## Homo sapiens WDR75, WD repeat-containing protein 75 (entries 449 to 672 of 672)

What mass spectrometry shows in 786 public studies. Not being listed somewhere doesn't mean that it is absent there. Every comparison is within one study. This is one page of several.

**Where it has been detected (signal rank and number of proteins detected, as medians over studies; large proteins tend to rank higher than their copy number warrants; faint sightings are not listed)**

- cardiac organoids  no. 3800 of 6600 (1 study)
- SaOS-2 cells  no. 3400 of 5400 (2 studies, 2000 to 4800)
- dermal fibroblasts  no. 3700 of 6200 (4 studies, 3500 to 4900)
- iPSC-derived dopaminergic neurons  no. 4500 of 8800 (1 study)
- head and neck squamous cell carcinoma tumor  no. 4600 of 9200 (1 study)
- iPSC-derived retinal pigment epithelium  no. 4200 of 7600 (1 study)
- DKFZ-BT66 cells  no. 3700 of 5700 (1 study)
- jejunal enteroids  no. 4000 of 6700 (1 study)
- blood outgrowth endothelial cells  no. 4500 of 8300 (1 study)
- EBC-1 cells  no. 4100 of 7100 (1 study)
- medulloblastoma tumor  no. 4500 of 8300 (1 study)
- breast  no. 3800 of 5900 (1 study)
- ovarian tumor  no. 4300 of 7300 (3 studies, 3100 to 6100)
- MD55A3 cells  no. 4400 of 7700 (1 study)
- medulloblastoma  no. 4500 of 7700 (2 studies, 4400 to 4500)
- neural stem cells  no. 4700 of 8400 (2 studies, 4000 to 5400)
- liver metastasis  no. 4300 of 7000 (1 study)
- melanoma  no. 4500 of 7300 (1 study)
- lung  no. 4900 of 8800 (3 studies, 2700 to 5200)
- pancreatic tumor  no. 4800 of 8200 (2 studies, 4500 to 5100)
- placenta barrier model  no. 4400 of 7000 (1 study)
- KM12C cells  no. 4400 of 6800 (1 study)
- valve interstitial cells  no. 4800 of 7600 (1 study)
- microglia  no. 4900 of 7200 (1 study)
- IMR-90 cells  no. 5000 of 7500 (1 study)
- endothelial colony forming cells  no. 5700 of 8300 (1 study)

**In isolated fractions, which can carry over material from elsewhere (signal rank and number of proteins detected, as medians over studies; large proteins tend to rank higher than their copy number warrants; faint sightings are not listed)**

- HEK293 cells, chromatin  no. 140 of 4500 (1 study)
- H1299 cells, nuclear inclusions  no. 310 of 3300 (1 study)
- NCI-H358 tumoroids, extracellular matrix extract  no. 290 of 2500 (1 study)
- HEK293 cells, Sarkosyl-soluble fraction  no. 350 of 3300 (1 study)
- RPE1 cells, chromatin  no. 430 of 4600 (1 study)
- Huh7 cells, nucleus  no. 440 of 4200 (1 study)
- iPSC-derived cardiac fibroblast matrix, decellularized extracellular matrix  no. 620 of 5700 (1 study)
- KBM-7 cells, chromatin  no. 510 of 3200 (1 study)
- fibroblasts, nucleus (Homo sapiens with Murine respirovirus)  no. 740 of 6600 (1 study)
- fibroblasts, nucleus  no. 750 of 6600 (1 study)
- HCT116 cells, nucleoli  no. 290 of 970 (1 study)
- naive pluripotent stem cells, chromatin  no. 780 of 5600 (1 study)
- U2OS cells, chromatin  no. 730 of 4400 (2 studies, 320 to 1100)
- HCT116 cells, nucleus  no. 680 of 3500 (3 studies, 210 to 840)
- foreskin fibroblasts, nucleus  no. 830 of 4500 (1 study)
- metastatic melanoma tissue, extracellular vesicles  no. 1000 of 6000 (1 study)
- SU-DHL-5 cells, chromatin  no. 790 of 3400 (1 study)
- PC-3 cells, membranes  no. 1200 of 4600 (1 study)
- HEK293T cells, microsomes  no. 1700 of 6400 (1 study)

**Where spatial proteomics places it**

- nucleus  U2OS cells, NCI-H1568 cells, NCI-H1975 cells, NCI-H2009 cells, NCI-H727 cells, Flp-In 293 cells, HEK293 cells, iNeurons, CFBE41o- cells
- nucleus, including nucleolus  HCC827 cells, MCF7 cells, NCI-H322 cells, U251 cells

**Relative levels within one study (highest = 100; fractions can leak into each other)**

- biliary tract cancer cell lines 100, pleura cancer cell lines 84, liver cancer cell lines 73, thyroid cancer cells 71, down to breast cancer cell lines 49
- induced pluripotent stem cells 100, embryoid bodies 57, foreskin fibroblasts 37
- U-937 cells 100, HL-60 cells 92, PLB-985 cells 89, SIG-M5 cells 89, down to MM1 cells 39
- A375 cells 100, G-361 cells 91, RPMI-7951 cells 81, SH-4 cells 77, down to SK-MEL-3 cells 42
- SU.86.86 cells 100, KYSE-270 cells 95, COR-L24 cells 28, TT cells 24
- SK-BR-3 cells membranes 100, PNT2 cells membranes 82
- induced pluripotent stem cells 100, iPSC-derived endothelial cells 22, HUVEC 18
- HCT116 cells 100, HEK293T cells 80, U2OS cells 74, RPE1 cells 47
- HepG2 cells 100, PLC/PRF/5 cells 98, HuH-6 cells 84, HLF cells 83, down to SNU-387 cells 17
- BLM cells 100, Jurkat cells 84, SK-MEL-147 cells 77, NCI-H2030 cells 75, down to MCF7 cells 49
- PANC-1 cells 100, Panc 10.05 cells 91, MIA PaCa-2 cells 71, AsPC-1 cells 59, down to SW1990 cells 44
- HepG2 cells 100, PLC/PRF/5 cells 98, Huh-6 cells 83, HLF cells 82, down to SNU-387 cells 17
- ES-2 cells 100, A2780 cells 98, NIH:OVCAR-3 cells 82, IGROV1 cells 74, down to KURAMOCHI cells 32
- fractions of neural stem cells: nucleus 100, whole 16, cytosol 11
- fractions of HEK293T cells: microsomes 100, whole 69, REEP5-positive ER membrane vesicles 41

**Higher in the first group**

- primary B cells isolated from human peripheral blood and cultured; EBV infection (2 days) vs uninfected: 1.6× (n=3)
- colon tissue from colorectal cancer patients; colorectal cancer tumor vs adjacent normal tissue: 1.6× (n=45)
- laser-microdissected epithelial cells from human fallopian tube lesions and high-grade serous carcinoma; invasive carcinoma vs FOXJ1-negative epithelium: 1.6× (n=6)
- human HEK293T cells; MLN4924 vs DMSO in complete medium: 1.5× (n=4)
- human HFF-1 foreskin fibroblasts; HCMV infection (72 h) vs mock, in wild-type cells: 1.7× (n=4)
- human HFF-1 foreskin fibroblasts; HCMV infection (72 h) vs mock, in ZAP knockout cells: 1.9× (n=4)
- human HMC3 microglial cells; narciclasine (24 h) vs DMSO: 1.6× (n=3)
- human Huh7.5 hepatoma cells transduced with lentivirus; Zika virus infection vs mock, in empty-vector control cells: 1.9× (n=4)
- human induced pluripotent stem cells 201B7 vs human dermal fibroblasts HDF1388 in culture; iPSC 201B7 vs parental dermal fibroblasts: 5.7× (n=3)
- human K562 chronic myeloid leukemia cells and their imatinib-resistant derivative ImR; imatinib-resistant ImR vs parental K562, both drug-free: 1.3× (n=4)
- primary non-small cell lung tumours from patients; squamous cell carcinoma vs adenocarcinoma: 2.4× (n=24)
- human PANC-1 pancreatic cancer cells; PRLX-93936 (500 nM, 10 h) vs DMSO: 1.5× (n=3)
- human induced pluripotent stem cell-derived retinal pigment epithelium monolayers; 12 h after enzymatic dissociation vs undissociated monolayer: 1.5× (n=3)
- human induced pluripotent stem cell-derived retinal pigment epithelium monolayers; 48 h after enzymatic dissociation vs undissociated monolayer: 1.6× (n=3)
- skin tape strips from adults with moderate-to-severe atopic dermatitis, abrocitinib arm; abrocitinib 4 weeks vs before treatment, lesional skin: 6.3× (n=11)
- in vitro stimulated primary human T cells; chronic vs acute stimulation at day 8: 13× (n=3)
- undifferentiated human THP-1 monocytic cells; 20 nm ammonium gold nanoparticles (15 µg/mL, 24 h) vs untreated: 1.6× (n=3)
- PMA-differentiated human THP-1 macrophages; MVA infection (12 h) vs mock-infected (12 h): 1.3× (n=2)
- PMA-differentiated human THP-1 macrophages; MVA infection with cytosine arabinoside (12 h) vs mock-infected (12 h): 1.3× (n=2)
- human UM-Chor1 chordoma cells expressing Cas9; TBXT-inhibiting DARPin D4 vs control DARPin E3_5, both with non-targeting sgRNA: 2× (n=3)
- human UM-Chor1 chordoma cells expressing Cas9; TBXT-inhibiting DARPin D4 vs control DARPin E3_5, both with IGFBP3 knockout: 1.7× (n=3)

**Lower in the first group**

- human 22Rv1 prostate cancer cells; PeS-9 (4 µM, 48 h) vs DMSO vehicle: 1.9× (n=3)
- human ASC/TERT1 adipose-derived mesenchymal stem cells carrying an empty vector; osteogenic induction for 14 days vs growth medium (day 0), mock control cells: 1.8× (n=3)
- human ASC/TERT1 adipose-derived mesenchymal stem cells carrying a control shRNA vector; osteogenic induction for 14 days vs growth medium (day 0), control shRNA cells: 1.6× (n=3)
- chromatin fraction of human BLaER1 cells; 24 h after induction vs uninduced, both DMSO vehicle: 2.7× (n=3)
- human cerebral organoids derived from stem cells; day 25 vs day 0 of differentiation: 1.7× (n=4)
- human cerebral organoids derived from stem cells; day 43 vs day 0 of differentiation: 2.1× (n=4)
- human cerebral organoids derived from stem cells; day 70 vs day 0 of differentiation: 2.3× (n=4)
- human cerebral organoids derived from stem cells; day 120 vs day 0 of differentiation: 2.3× (n=4)
- primary human coronary artery endothelial cells cultured for 7 days; 1% O2 vs 20% O2 for 7 days: 1.5× (n=5)
- 10-week cortical organoids differentiated from human induced pluripotent stem cells vs human induced pluripotent stem cells (UCLiOO017-A-1 line); cortical organoids (IDMA medium) vs undifferentiated iPSCs: 13× (n=3)
- 10-week cortical organoids differentiated from human induced pluripotent stem cells vs human induced pluripotent stem cells (UCLiOO017-A-1 line); cortical organoids (BrainPhys medium) vs undifferentiated iPSCs: 11× (n=3)
- human neural stem cells differentiated in culture for 14 days vs human neural stem cells in culture; 14 days of differentiation (PBS) vs undifferentiated: 1.6× (n=3)
- embryoid bodies differentiated from human hi12 iPSCs vs human hi12 induced pluripotent stem cells; embryoid bodies vs iPSCs: 1.6× (n=3)
- embryoid bodies differentiated from human H9 embryonic stem cells vs human H9 embryonic stem cells; embryoid body differentiation vs undifferentiated stem cells: 1.4× (n=3)
- embryoid bodies differentiated from human HS980 embryonic stem cells vs human HS980 embryonic stem cells; embryoid body differentiation vs undifferentiated stem cells: 1.4× (n=3)
- FACS-sorted erythroid cells from in vitro differentiation of human CD34+ hematopoietic stem and progenitor cells; orthochromatic stage vs polychromatophilic stage: 1.9× (n=4)
- human HEK293T cells; chronic heat stress 39 °C for 4 days vs 37 °C, Hsp90α knockout: 2.1× (n=3)
- human HEK293T cells; chronic heat stress 39 °C for 4 days vs 37 °C, Hsp90β knockout: 2× (n=3)
- human HEK293T cells; MLN4924 vs DMSO in cysteine-free medium: 1.5× (n=4)
- human HT-1080 fibrosarcoma cells; miR-940 overexpression vs control pre-miR transfection: 1.7× (n=4)
- human HT-29 colorectal adenocarcinoma cells; 25 µM mitragynine (24 h) vs DMSO vehicle: 2.2× (n=5)
- human HT-29 colorectal adenocarcinoma cells; 50 µM mitragynine (24 h) vs DMSO vehicle: 1.7× (n=5)
- human Huh7.5 hepatoma cells transduced with lentivirus; dengue virus 2 infection vs mock, in empty-vector control cells: 2.6× (n=5)
- human imBMEP-A immortalized bone marrow erythroid progenitor cells; day 7 vs day 0 of differentiation: 4.1× (n=8)
- proliferative early-passage human IMR90 lung fibroblasts; DMAG-17 (3 days) vs untreated: 2.1× (n=3)
- induced hepatocytes differentiated from human iPSCs in culture vs human induced pluripotent stem cells; induced hepatocytes vs iPSCs, both control: quantified only in iPSC control (n=5)
- human hiPSC-derived Ngn2-induced neurons vs human hiPSCs; Ngn2-induced neurons (18 days) vs hiPSCs: 4.3× (n=2)
- human iPSC-derived NGN2-induced glutamatergic neurons; differentiation time point 10 vs time point 1: 3.7× (n=2)
- H9 human embryonic stem cells differentiating into induced neurons by NGN2 induction; day 1 vs day 0 of neuronal differentiation: 1.8× (n=2)
- H9 human embryonic stem cells differentiating into induced neurons by NGN2 induction; day 2 vs day 0 of neuronal differentiation: 2.9× (n=2)
- H9 human embryonic stem cells differentiating into induced neurons by NGN2 induction; day 4 vs day 0 of neuronal differentiation: 3.2× (n=2)
- H9 human embryonic stem cells differentiating into induced neurons by NGN2 induction; day 6 vs day 0 of neuronal differentiation: 3.9× (n=2); this study has 3 more such comparisons
- human iPSC-derived cells carrying doxycycline-inducible NGN2, cultured feeder-free; day 7 of neuronal induction vs undifferentiated iPSCs: 2.6× (n=3)
- human iPSC-derived cells carrying doxycycline-inducible NGN2, cultured feeder-free; day 14 of neuronal induction vs undifferentiated iPSCs: 2.4× (n=3)
- human iPSC-derived cardiomyocytes; day 60 vs day 5 of maturation, cTnC D65A mutant: 8.1× (n=3)
- human iPSC-derived endothelial cells vs human induced pluripotent stem cells; iPSC-derived endothelial cells (day 21) vs undifferentiated iPSCs: 3.7× (n=3)
- human induced pluripotent stem cells differentiated into keratinocytes in culture; day 17 of differentiation vs day 0: 2.7× (n=5)
- human KOLF2.1J iPSCs differentiated into neurons in culture; day 3 of neuronal differentiation vs undifferentiated iPSCs: 1.6× (n=5)
- human KOLF2.1J iPSCs differentiated into neurons in culture; day 7 of neuronal differentiation vs undifferentiated iPSCs: 3.9× (n=5)
- human KOLF2.1J iPSCs differentiated into neurons in culture; day 10 of neuronal differentiation vs undifferentiated iPSCs: 7.7× (n=5)
- human KOLF2.1J iPSCs differentiated into neurons in culture; day 14 of neuronal differentiation vs undifferentiated iPSCs: 9.6× (n=5); this study has 2 more such comparisons
- human Ff-I01 iPSCs differentiated into hepatocyte-like cells in 2D culture; day 9 of differentiation vs day 0 iPSCs: 1.3× (n=3)
- human Ff-I01 iPSCs differentiated into hepatocyte-like cells in 2D culture; day 11 of differentiation vs day 0 iPSCs: 1.5× (n=3)
- human Ff-I01 iPSCs differentiated into hepatocyte-like cells in 2D culture; day 13 of differentiation vs day 0 iPSCs: 1.5× (n=3)
- human Ff-I01 iPSCs differentiated into hepatocyte-like cells in 2D culture; day 21 of differentiation vs day 0 iPSCs: 2× (n=3)
- human jejunal enteroids derived from adult stem cells; apical-out suspension culture vs Matrigel culture, both in differentiation medium for 6 days: 3.3× (n=4)
- immortalized human KM155C25 skeletal muscle satellite cells; differentiation day 3 (72 h) vs proliferating myoblasts (day -1): 1.4× (n=3)
- immortalized human KM155C25 skeletal muscle satellite cells; differentiation day 4 (96 h) vs proliferating myoblasts (day -1): 1.5× (n=3)
- human LNCaP cells grown in charcoal-stripped serum medium; 10 nM R1881 vs ethanol vehicle: 1.6× (n=3)
- human LUHMES cells differentiated towards neurons in culture; day 15 of differentiation vs day 0, wild type: 5.4× (n=3)
- human MCF7 breast cancer cells; long-term estrogen-deprived (LTED) vs parental, both serum-starved and unstimulated: 1.7× (n=3)
- human MCF7 breast cancer cells; long-term estrogen-deprived (LTED) cells in their own estrogen-free medium vs parental cells in normal medium: 2.4× (n=3)
- human MCF7 breast cancer cells; tamoxifen-resistant (TAMR) cells with 4-hydroxytamoxifen vs parental cells in normal medium: 1.6× (n=3)
- human MCF7 breast cancer cells; long-term estrogen deprivation vs parental regular medium: 2.1× (n=3)
- human MDA-MB-231 breast cancer cells; palbociclib (7 days) vs DMSO, in serum-containing medium: 2× (n=2)
- human MDA-MB-231 breast cancer cells; palbociclib (7 days) vs DMSO, serum-free medium for the last 24 h: 1.8× (n=3)
- human MDA-MB-231 triple-negative breast cancer cells; radioresistant vs parental (radiosensitive): 1.5× (n=3)
- human MO3.13 oligodendroglial cell line; PMA (96 h) vs untreated: 1.8× (n=3)
- neural progenitor cells differentiated from human induced pluripotent stem cells vs human induced pluripotent stem cells; neural progenitor cells vs pluripotent stem cells: quantified only in iPSC (n=6)
- human ReNcell neural stem cells differentiated into neurons; day 3 vs day 0 of neuronal induction, 2D culture: 1.8× (n=2)
- human ReNcell neural stem cells differentiated into neurons; day 8 vs day 0 of neuronal induction, 2D culture: 2.4× (n=2)
- human ReNcell neural stem cells differentiated into neurons; day 18 vs day 0 of neuronal induction, 2D culture: 2.2× (n=2)
- human ReNcell neural stem cells differentiated into neurons; day 3 vs day 0 of neuronal induction, 3D culture: 1.6× (n=2)
- human ReNcell neural stem cells differentiated into neurons; day 8 vs day 0 of neuronal induction, 3D culture: 1.3× (n=2)
- human RPE1 cells arrested in G1 with palbociclib; palbociclib 6 days vs 2 days: 1.5× (n=3)
- human RPE1 cells arrested in G1 with palbociclib; palbociclib alone (enlarged) vs palbociclib plus Torin1 for 6 days: 1.4× (n=3)
- human SH-SY5Y neuroblastoma cells; retinoic acid (7 days) vs vehicle: 1.5× (n=3)
- human SH-SY5Y neuroblastoma cells; differentiated vs undifferentiated, wild type: 2.5× (n=3)
- human SH-SY5Y neuroblastoma cells; FT671 vs DMSO, undifferentiated: 2× (n=3)
- human SH-SY5Y neuroblastoma cells; retinoic acid in 3% FBS for 6 days vs undifferentiated: 1.8× (n=3)
- human SH-SY5Y neuroblastoma cells; retinoic acid then retinoic acid plus TPA in 3% FBS for 6 days vs undifferentiated: 1.8× (n=3)
- human pluripotent stem cells differentiating into cerebral organoids; 8 days vs 0 min of differentiation: 1.4× (n=4)
- human U251 glioblastoma cells under continuous temozolomide treatment; temozolomide for 6 days vs untreated: 1.6× (n=5)

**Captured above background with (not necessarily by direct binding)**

- streptavidin pull-downs from human cells expressing MyrPalm-BirA* vs streptavidin pull-downs from human cells expressing BirA*; MyrPalm-BirA* with biotin vs non-targeted BirA*: quantified only in MyrPalm plus biotin (n=3)
- GFP pull-downs from chromatin-enriched fractions of human cells; GFP-ELOF1 pull-down vs GFP alone, after UV: quantified only in ELOF1 UV (n=4)
- GFP pull-downs from chromatin-enriched fractions of human cells; mutant GFP-ELOF1 pull-down vs GFP alone, after UV: quantified only in ELOF1 mutant UV (n=4)
- engineered vascular tissues (fibrin-based 3D hydrogels) from primary human aortic smooth muscle cells, deglycosylated; guanidine-extracted ECM-enriched fraction vs tissue lysis buffer soluble fraction: 6.7× (n=7)
- BioID proximity-labeling pull-downs from human Flp-In T-REx 293 cells; BirA-ADAR1 p110 vs BirA-GFP, both poly(I:C) treated: quantified only in p110 poly(I:C) (n=3)
- UV-crosslinked human HCT116 cells, RNA-crosslinked proteins released by targeted RNase H digestion; RNase H digestion of full-length 45S rRNA vs no RNase H: 3.9× (n=4)
- UV-crosslinked human HCT116 cells, RNA-crosslinked proteins released by targeted RNase H digestion; RNase H digestion of 5' ETS of 45S rRNA vs no RNase H: 4.1× (n=5)
- anti-GFP pull-downs from human HCT116 cells; UTP4-GFP pull-down vs control: 17× (n=3)
- anti-GFP pull-downs from human HCT116 cells; TSR1-GFP pull-down vs untagged control: 2.6× (n=3)
- GFP-trap pull-downs from human HCT116 cells; GTPBP4-GFP pull-down vs untagged control: 2.3× (n=3)
- streptavidin pull-downs from human HCT116 cells; RPN11-biotin pull-down vs untagged wild-type control, not crosslinked: quantified only in RPN11 bait (n=2)
- streptavidin pull-downs of biotinylated proteins from human HEK293 cells expressing BioID2 fusions; nsp1-BioID2 pull-down vs BioID2-HA control pull-down: 5.3× (n=2)
- endogenous immunopurifications from human HEK293A cells; YAP1 antibody IP in parental cells vs YAP1 antibody IP in YAP1 knockout cells: quantified only in YAP1 IP (n=3)
- streptavidin pull-downs of biotinylated proteins from human HEK293 Flp-In cells expressing TurboID-RNF10 vs streptavidin pull-downs of biotinylated proteins from human HEK293 Flp-In cells expressing TurboID-eGFP; TurboID-RNF10 (24 h) pull-down vs TurboID-eGFP (6 h induction) pull-down: 2.7× (n=3)
- Strep affinity pull-downs from human HEK293T cells; TwinStrep-AMPK alpha1 pull-down vs vector control pull-down: 8.4× (n=3)
- streptavidin pull-downs of biotinylated proteins from human HEK293T cells; C-terminal BirA-PAX3-FOXO1 proximity labelling vs BirA alone: 3.2× (n=4)
- Strep-tag pull-downs from human HEK293T cell lysate with recombinant H1.2 bait vs Strep-tag pull-downs from human HEK293T cell lysate with no bait protein; H1.2 pull-down vs beads only: quantified only in H1.2 wild-type (n=3)
- anti-GFP chromatin pull-downs from human HEK293T cells with doxycycline-induced GFP-tagged protein; ZBTB11-GFP pull-down vs GFP alone: quantified only in ZBTB11-GFP (n=2)
- anti-GFP chromatin pull-downs from human HEK293T cells with doxycycline-induced GFP-tagged protein; ZBTB7A-GFP pull-down vs GFP alone: quantified only in ZBTB7A-GFP (n=2)
- streptavidin pull-downs of biotinylated proteins from human HEK-293T cells transduced with lentiviral constructs; TurboID::SQSTM1 pull-down vs TurboID alone: 2.1× (n=4)
- anti-Flag pull-downs from human HEK293T cells; Flag-p62 pull-down vs empty vector pull-down: 6× (n=3)
- native mononucleosome chromatin immunoprecipitates from human HEK293T cells; VPS72 antibody IP vs GFP antibody IP: quantified only in VPS72 IP (n=2)
- RNA-binding protein pull-downs from human Jurkat T cells co-incubated with EVs from RBE cells; EV RNA-tagged pull-down vs control, 3 h co-incubation: 7.3× (n=3)
- RNA-binding protein pull-downs from human Jurkat T cells co-incubated with EVs from RBE cells; EV RNA-tagged pull-down vs control, 5 h co-incubation: 12× (n=3)

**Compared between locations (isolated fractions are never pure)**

- Homo sapiens; embryonal carcinoma cells vs foreskin fibroblasts: quantified only in EC cells (n=3)
- Homo sapiens; blood outgrowth endothelial cells vs umbilical vein endothelial cells, both untreated: 1.9× lower (n=3)
- Homo sapiens; cancer-associated fibroblasts vs cancer cell lines: 2.2× lower (n=3)
- Homo sapiens CD4+ T cells; nucleus vs cytosol, resting cells: 4.9× higher (n=3)
- Homo sapiens cultured cells; nucleus vs cytoplasm in mock-infected cells: 130× higher (n=4)
- laser-microdissected epithelial cells from human fallopian tube lesions and high-grade serous carcinoma; FOXJ1-positive vs FOXJ1-negative epithelium: 1.6× lower (n=25)
- Homo sapiens; fibroblasts vs embryonic stem cells: 1.6× lower (n=3)
- Homo sapiens; fibroblasts vs iPSCs: 2.5× lower (n=3)
- Homo sapiens; foreskin fibroblasts vs H9 embryonic stem cells: 1.4× lower (n=3)
- Homo sapiens; foreskin fibroblasts vs HS980 embryonic stem cells: 1.5× lower (n=3)
- Homo sapiens foreskin fibroblasts; nuclear vs cytoplasmic fraction, mock-infected: quantified only in Nucleus mock (n=3)
- Homo sapiens HEK293F cells; nuclear fraction vs cytoplasmic fraction: 5.6× higher (n=4)
- human HEK293T cells expressing cleavable epitope-tagged REEP5; microsomes vs cell lysate: 1.4× higher (n=3)
- Homo sapiens; HepG2 cells vs PH5CH hepatocytes: 2.2× higher (n=3)
- Homo sapiens; HLE cells vs PH5CH hepatocytes: 1.6× higher (n=3)
- Homo sapiens; HT-29 cells vs iPSCs: 1.4× lower (n=3)
- Homo sapiens; HUVECs vs iPSCs: 4.1× lower (n=3)
- Homo sapiens; KURAMOCHI vs OVSAHO cells: 1.6× lower (n=6)
- Homo sapiens; KURAMOCHI vs NIHOVCAR3 cells: 2.4× lower (n=6)
- sorted cells of the IDH1-mutant astrocytoma-derived line LGG275 after growth factor withdrawal; CD44-negative GLAST-negative oligodendrocyte-like cells vs CD44-positive GLAST-positive astrocyte-like cells: 1.8× higher (n=3)
- human neural stem cells; nucleus vs whole cell input: 6× higher (n=4)
- human neural stem cells; nucleus vs cytosol: 8.7× higher (n=4)

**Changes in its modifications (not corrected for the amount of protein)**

- K237 acetylation (Q8IWA0): human HAP1 cells; HDAC3 knockout with catalytically inactive HDAC3 vs wild type: 1.6× higher (n=3)
- K281 acetylation (Q8IWA0): human HAP1 cells; HDAC3 knockout with catalytically inactive HDAC3 vs wild type: 1.9× higher (n=3)
- K455 acetylation (Q8IWA0): human HAP1 cells; HDAC3 knockout with catalytically inactive HDAC3 vs wild type: 1.8× higher (n=3)
- K466 acetylation (Q8IWA0): human HAP1 cells; HDAC3 knockout with catalytically inactive HDAC3 vs wild type: 1.6× higher (n=3)
- K622 acetylation (Q8IWA0): human HAP1 cells; HDAC3 knockout with catalytically inactive HDAC3 vs wild type: 1.5× higher (n=3)
- S779 and/or S782 phosphorylation (Q8IWA0): human iPSC-derived alveolar epithelial type 2 cells carrying doxycycline-inducible KRAS G12D; doxycycline-induced KRAS G12D vs vehicle: 1.3× higher (n=4)
- S779 and/or S782 phosphorylation (Q8IWA0): human retinal pigment epithelial cells; okadaic acid vs untreated: 1.4× lower (n=3)
- S782 phosphorylation (Q8IWA0): human MIA PaCa-2 pancreatic cancer cells; MRTX1257 (24 h) vs DMSO: 1.5× higher (n=4)
- S796 phosphorylation (Q8IWA0): human 5637 bladder cancer cells; hypoxia and glucose deprivation vs normoxia and glucose-replete: 1.8× lower (n=3)
- S796 phosphorylation (Q8IWA0): human D425 medulloblastoma cells; bFGF (50 ng/ml, 5 min) vs PBS, both with C7 pretreatment: 1.5× lower (n=2)
- S796 phosphorylation (Q8IWA0): human OVCAR5 ovarian cancer cells; cisplatin for 24 h vs untreated, V5-CT45 cells: 1.8× lower (n=4)
- S796 phosphorylation (Q8IWA0): human PANC-1 pancreatic carcinoma cells; vvDD-IL2 vaccinia virus infection vs mock: 1.4× lower (n=4)
- S796 phosphorylation (Q8IWA0): human RPE1 epithelial cells; DYRK1B-SFB overexpression (doxycycline, 36 h) vs DYRK1B control line: 4.6× lower (n=2)
- S796 phosphorylation (Q8IWA0): human pluripotent stem cells differentiating into cerebral organoids; 4 days vs 0 min of differentiation: 1.7× lower (n=4)
- S796 phosphorylation (Q8IWA0): human pluripotent stem cells differentiating into cerebral organoids; 8 days vs 0 min of differentiation: 2.7× lower (n=4)
- S796 phosphorylation (Q8IWA0): human SW837 colorectal cancer cells; MRTX1257 (24 h) vs DMSO: 1.8× lower (n=4)
- S796 phosphorylation (Q8IWA0): human SW837 colorectal cancer cells; MRTX1257 (72 h) vs DMSO: 1.8× lower (n=4)
- S796 phosphorylation (Q8IWA0): human U251 glioblastoma cells; 10 µM ALGERNON (72 h) vs untreated: 1.7× higher (n=4)
- T678 phosphorylation (Q8IWA0): human BL-2 Burkitt lymphoma cells; 30 min anti-IgM stimulation vs unstimulated, both with DMSO solvent: 1.3× higher (n=2)
- T693 phosphorylation (Q8IWA0): human PANC-1 pancreatic carcinoma cells; vvDD-IL2 vaccinia virus infection vs mock: 1.7× higher (n=4)
- T798 phosphorylation (Q8IWA0): human BE(2)-C MYCN-amplified neuroblastoma cells; vincristine vs untreated: 2.4× higher (n=3)
- T798 phosphorylation (Q8IWA0): human SW837 colorectal cancer cells; MRTX1257 (72 h) vs DMSO: 1.8× lower (n=4)